TG 14:0_14:0_22:6

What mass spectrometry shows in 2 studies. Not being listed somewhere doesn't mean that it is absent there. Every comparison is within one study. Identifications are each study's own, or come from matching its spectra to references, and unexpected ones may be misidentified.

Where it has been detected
MIA PaCa-2 cells (Homo sapiens); 1 study
CD8+ T cells (Mus musculus); 1 study

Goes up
activated OT-I CD8+ T cells from mice expanded in culture; phosphoethanolamine (3 days) vs control medium: 1.8× (n=5)